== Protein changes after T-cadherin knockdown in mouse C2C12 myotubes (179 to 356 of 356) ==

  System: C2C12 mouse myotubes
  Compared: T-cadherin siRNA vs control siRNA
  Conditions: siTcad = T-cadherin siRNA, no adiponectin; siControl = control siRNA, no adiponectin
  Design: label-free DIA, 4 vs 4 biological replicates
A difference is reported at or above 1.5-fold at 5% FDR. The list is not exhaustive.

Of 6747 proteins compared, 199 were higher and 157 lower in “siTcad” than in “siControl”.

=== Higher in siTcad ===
Akt3 [Q9WUA6]: 1.7x, 4/4 agree; Ercc6l [Q8BHK9]: 1.7x, 4/4 agree; Efemp2 [Q9WVJ9]: 1.7x, 4/4 agree; Ca2 [P00920]: 1.7x, 4/4 agree; Prim1 [P20664]: 1.7x, 4/4 agree; P3h3 [Q8CG70]: 1.7x, 4/4 agree; Shroom3 [Q9QXN0]: 1.7x, 4/4 agree; Cyp2d11 [P24457]: 1.7x, 4/4 agree.
Slc39a10 [Q6P5F6]: 1.7x, 4/4 agree; Isoc1 [Q91V64]: 1.7x, 4/4 agree; Rxra [P28700]: 1.7x, 4/4 agree; Pola1 [P33609]: 1.7x, 4/4 agree; Fbn1 [Q61554]: 1.7x, 4/4 agree; Scly [Q9JLI6]: 1.7x, 4/4 agree; Tgs1 [Q923W1]: 1.7x, 4/4 agree; Shroom1 [Q5SX79]: 1.7x, 4/4 agree.
Cercam [A3KGW5]: 1.7x, 4/4 agree; Islr [Q6GU68]: 1.7x, 4/4 agree; Aebp1 [Q640N1]: 1.7x, 4/4 agree; Cyp2d26 [Q8CIM7]: 1.7x, 4/4 agree; Cd34 [Q64314]: 1.7x, 4/4 agree; Chst12 [Q99LL3]: 1.6x, 4/4 agree; Col6a1 [Q04857]: 1.6x, 4/4 agree; Kif20a [P97329]: 1.6x, 4/4 agree.
Enpp5 [Q9EQG7]: 1.6x, 4/4 agree; Tiam1 [Q60610]: 1.6x, 4/4 agree; Col6a2 [Q02788]: 1.6x, 4/4 agree; Kmt2a [P55200]: 1.6x, 4/4 agree; Elp6 [Q8BK75]: 1.6x, 4/4 agree; Capn6 [O35646]: 1.6x, 4/4 agree; Akap12 [Q9WTQ5]: 1.6x, 4/4 agree; Nt5e [Q61503]: 1.6x, 4/4 agree.
Bgn [P28653]: 1.6x, 4/4 agree; Shmt1 [P50431]: 1.6x, 4/4 agree; Usp54 [Q8BL06]: 1.6x, 4/4 agree; Col18a1 [P39061]: 1.6x, 4/4 agree; Igf2r [Q07113]: 1.6x, 4/4 agree; Ube2c [Q9D1C1]: 1.6x, 4/4 agree; Kif2c [Q922S8]: 1.6x, 4/4 agree; Tgfb2 [P27090]: 1.6x, 4/4 agree.
Dglucy [Q8BH86]: 1.6x, 4/4 agree; Mapkap1 [Q8BKH7]: 1.6x, 4/4 agree; Tk1 [P04184]: 1.6x, 4/4 agree; Nde1 [Q9CZA6]: 1.6x, 4/4 agree; Rhoq [Q8R527]: 1.6x, 4/4 agree; Jdp2 [P97875]: 1.6x, 4/4 agree; Taf5l [Q91WQ5]: 1.6x, 4/4 agree; Prim2 [P33610]: 1.6x, 4/4 agree.
Vwa1 [Q8R2Z5]: 1.6x, 4/4 agree; Gas2 [P11862]: 1.6x, 4/4 agree; Hmgcs1 [Q8JZK9]: 1.6x, 4/4 agree; Kif5c [P28738]: 1.6x, 4/4 agree; Lyar [Q08288]: 1.6x, 4/4 agree; Ccn4 [O54775]: 1.6x, 4/4 agree; Pold3 [Q9EQ28]: 1.6x, 4/4 agree; Fbln2 [P37889]: 1.6x, 4/4 agree.
Pfn2 [Q9JJV2]: 1.6x, 4/4 agree; Papolb [Q9WVP6]: 1.6x, 4/4 agree; Fkbp7 [O54998]: 1.6x, 4/4 agree; Gins4 [Q99LZ3]: 1.6x, 4/4 agree; Igfbp7 [Q61581]: 1.6x, 4/4 agree; Ltbp1 [Q8CG19]: 1.6x, 4/4 agree; Itpk1 [Q8BYN3]: 1.6x, 4/4 agree; Lig1 [P37913]: 1.6x, 4/4 agree.
Prkca [P20444]: 1.6x, 4/4 agree; Lmod1 [Q8BVA4]: 1.6x, 4/4 agree; Slc1a4 [O35874]: 1.6x, 4/4 agree; Dtx3l [Q3UIR3]: 1.6x, 4/4 agree; Jcad [Q5DTX6]: 1.6x, 4/4 agree; Chtf18 [Q8BIW9]: 1.6x, 4/4 agree; Evl [P70429]: 1.6x, 4/4 agree; Sec11c [Q9D8V7]: 1.6x, 4/4 agree.
Lpar1 [P61793]: 1.6x, 4/4 agree; Alcam [Q61490]: 1.6x, 4/4 agree; Col12a1 [Q60847]: 1.6x, 4/4 agree; Akr1c13 [Q8VC28]: 1.6x, 4/4 agree; Ksr1 [Q61097]: 1.6x, 4/4 agree; Nek6 [Q9ES70]: 1.6x, 4/4 agree; Kif22 [Q3V300]: 1.6x, 4/4 agree; Tinagl1 [Q99JR5]: 1.5x, 4/4 agree.
Zbed6 [D2EAC2]: 1.5x, 4/4 agree; Aurkb [O70126]: 1.5x, 4/4 agree; Osbpl10 [S4R1M9]: 1.5x, 4/4 agree; Gli3 [Q61602]: 1.5x, 4/4 agree; Pcolce [Q61398]: 1.5x, 4/4 agree; Mov10 [P23249]: 1.5x, 4/4 agree; Cx3cl1 [O35188]: 1.5x, 4/4 agree; Slc39a6 [Q8C145]: 1.5x, 4/4 agree.
Col3a1 [P08121]: 1.5x, 4/4 agree; Emilin2 [Q8K482]: 1.5x, 4/4 agree; Ero1a [Q8R180]: 1.5x, 4/4 agree; Abcb1b [P06795]: 1.5x, 4/4 agree; H2-D1 [P14426]: 1.5x, 4/4 agree; H2-K1 [P04223]: 1.5x, 4/4 agree; Pold1 [P52431]: 1.5x, 4/4 agree; Tpk1 [Q9R0M5]: 1.5x, 4/4 agree.
Plau [P06869]: 1.5x, 4/4 agree; Hmgcr [Q01237]: 1.5x, 4/4 agree; Robo1 [O89026]: 1.5x, 4/4 agree; Nefl [P08551]: 1.5x, 4/4 agree; Zwint [Q9CQU5]: 1.5x, 4/4 agree; Fam107b [Q3TGF2]: 1.5x, 4/4 agree; Ago3 [Q8CJF9]: 1.5x, 4/4 agree; Sdc2 [P43407]: 1.5x, 4/4 agree.
Kpna2 [P52293]: 1.5x, 4/4 agree; Col4a2 [P08122]: 1.5x, 4/4 agree; Fam234b [Q8BYI8]: 1.5x, 4/4 agree; Dnmt1 [P13864]: 1.5x, 4/4 agree; Galnt7 [Q80VA0]: 1.5x, 4/4 agree; Cyria [Q8BHZ0]: 1.5x, 4/4 agree.

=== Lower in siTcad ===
Ifit1 [Q64282]: 1.7x, 4/4 agree; Myl1 [P05977]: 1.6x, 4/4 agree; Coro6 [Q920M5]: 1.6x, 4/4 agree; Fabp3 [P11404]: 1.6x, 4/4 agree; Jsrp1 [Q3MI48]: 1.6x, 4/4 agree; Ndufb9 [Q9CQJ8]: 1.6x, 4/4 agree; Aldh3b1 [Q80VQ0]: 1.6x, 4/4 agree; Srpk3 [Q9Z0G2]: 1.6x, 4/4 agree; Cap2 [Q9CYT6]: 1.6x, 4/4 agree; Atp2a3 [Q64518]: 1.6x, 4/4 agree; Gprc5c [Q8K3J9]: 1.6x, 4/4 agree; Trim72 [Q1XH17]: 1.6x, 4/4 agree; Tnnt1 [O88346]: 1.6x, 4/4 agree; Cacnb1 [Q8R3Z5]: 1.6x, 4/4 agree; Abcb6 [Q9DC29]: 1.6x, 4/4 agree; Yipf6 [Q8BR70]: 1.6x, 4/4 agree; Ppdpf [Q9CR37]: 1.6x, 4/4 agree; Stim1 [P70302]: 1.6x, 4/4 agree; Mrps25 [Q9D125]: 1.6x, 4/4 agree; Stac3 [Q8BZ71]: 1.6x, 4/4 agree; Grtp1 [Q9D3N8]: 1.6x, 4/4 agree; Gpd1 [P13707]: 1.6x, 4/4 agree; Ghr [P16882]: 1.6x, 4/4 agree; Dennd5b [A2RSQ0]: 1.6x, 4/4 agree; Tmem38a [Q3TMP8]: 1.6x, 4/4 agree; Mif4gd [Q3UBZ5]: 1.6x, 4/4 agree; Skt [A2AQ25]: 1.6x, 4/4 agree; Usp33 [Q8R5K2]: 1.6x, 4/4 agree; Cox17 [P56394]: 1.6x, 4/4 agree; Cacnb3 [P54285]: 1.6x, 4/4 agree.
Nrap [Q80XB4]: 1.6x, 4/4 agree; Arf3 [P61205]: 1.6x, 4/4 agree; Arf1 [P84078]: 1.6x, 4/4 agree; Vamp3 [P63024]: 1.6x, 4/4 agree; Ndufb11 [O09111]: 1.6x, 4/4 agree; Narf [Q9CYQ7]: 1.6x, 4/4 agree; Cacna1s [Q02789]: 1.6x, 4/4 agree; Prkag3 [Q8BGM7]: 1.6x, 4/4 agree; Dnase2 [P56542]: 1.6x, 4/4 agree; Pttg1ip [Q8R143]: 1.6x, 4/4 agree; Vamp5 [Q9Z2P8]: 1.6x, 4/4 agree; Suox [Q8R086]: 1.6x, 4/4 agree; Klhl40 [Q9D783]: 1.5x, 4/4 agree; Bmpr2 [O35607]: 1.5x, 4/4 agree; Casq2 [O09161]: 1.5x, 4/4 agree; Smpx [Q9DC77]: 1.5x, 4/4 agree; Pomt1 [Q8R2R1]: 1.5x, 4/4 agree; Fyttd1 [Q91Z49]: 1.5x, 4/4 agree; Fth1 [P09528]: 1.5x, 4/4 agree; Lemd3 [Q9WU40]: 1.5x, 4/4 agree; Actn2 [Q9JI91]: 1.5x, 4/4 agree; Hint3 [Q9CPS6]: 1.5x, 4/4 agree; Gan [Q8CA72]: 1.5x, 4/4 agree; Syn1 [O88935]: 1.5x, 4/4 agree; Bin1 [O08539]: 1.5x, 4/4 agree; Coq6 [Q8R1S0]: 1.5x, 4/4 agree; Tmem201 [A2A8U2]: 1.5x, 4/4 agree; Hsdl1 [Q8BTX9]: 1.5x, 4/4 agree; Galc [P54818]: 1.5x, 4/4 agree; Apoe [P08226]: 1.5x, 4/4 agree.
Uros [P51163]: 1.5x, 4/4 agree; Porcn [Q9JJJ7]: 1.5x, 4/4 agree; Myl11 [P97457]: 1.5x, 4/4 agree; Synpo2 [Q91YE8]: 1.5x, 4/4 agree; Mgp [P19788]: 1.5x, 4/4 agree; Ap3s2 [Q8BSZ2]: 1.5x, 4/4 agree; Paat [Q9D2Q3]: 1.5x, 4/4 agree; Lgals1 [P16045]: 1.5x, 4/4 agree.